## BP2692, ABC-transport protein, solute-binding component OS, Bordetella pertussis

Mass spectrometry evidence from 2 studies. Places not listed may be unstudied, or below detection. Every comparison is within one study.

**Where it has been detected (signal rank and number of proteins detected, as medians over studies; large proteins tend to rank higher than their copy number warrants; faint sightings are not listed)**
* cultured cells [rank 680 of 1400 (1 study)]

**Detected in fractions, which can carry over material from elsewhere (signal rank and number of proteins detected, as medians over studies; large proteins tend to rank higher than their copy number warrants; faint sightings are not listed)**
* cultured cells, culture medium [rank 210 of 710 (1 study)]

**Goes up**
* Bordetella pertussis Tohama I cultured in Steiner-Scholte medium | hfq deletion vs wild type, both in iron-replete medium | quantified only in hfq mutant iron-replete (n=4)
* Bordetella pertussis Tohama I cultured in Steiner-Scholte medium | hfq deletion vs wild type, both in iron-depleted medium | quantified only in hfq mutant iron-depleted (n=4)
* Bordetella pertussis Tohama I bacterial cells grown in Stainer-Scholte medium | JN1 rplN 5'-UTR mutant vs wild type | 1.7-fold (n=3)
* TCA-precipitated culture supernatant of Bordetella pertussis Tohama I grown in Stainer-Scholte medium | JN1 rplN 5'-UTR mutant vs wild type | 2.4-fold (n=3)